# Drosophila melanogaster ssx – Protein sex-lethal

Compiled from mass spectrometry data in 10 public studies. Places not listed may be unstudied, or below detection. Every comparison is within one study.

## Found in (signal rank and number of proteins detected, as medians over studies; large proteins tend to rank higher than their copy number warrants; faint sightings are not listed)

* S2R+ cells | no. 2000 of 4200 (1 study)
* testis | no. 2600 of 5700 (1 study)
* head | no. 3200 of 5800 (2 studies, 3100 to 3300)
* prepupa | no. 4400 of 6900 (1 study)

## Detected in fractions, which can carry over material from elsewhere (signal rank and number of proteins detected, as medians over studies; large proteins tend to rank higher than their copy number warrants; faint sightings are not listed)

* L2-4 cells, final pellet | no. 400 of 3300 (1 study)
* L2-4 cells, chromatin | no. 690 of 3400 (1 study)
* Kc167 cells, nucleus | no. 770 of 3600 (1 study)
* embryo, nucleus | no. 840 of 3600 (1 study)

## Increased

* salm knockdown vs wild type, in indirect flight muscles of adult Drosophila melanogaster: 2.7× (n=2)

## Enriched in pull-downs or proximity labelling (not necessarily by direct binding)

* Staufen-GFP pull-down vs GFP alone, in anti-GFP pull-downs from ovaries of transgenic Drosophila melanogaster flies: quantified only in Staufen (n=3)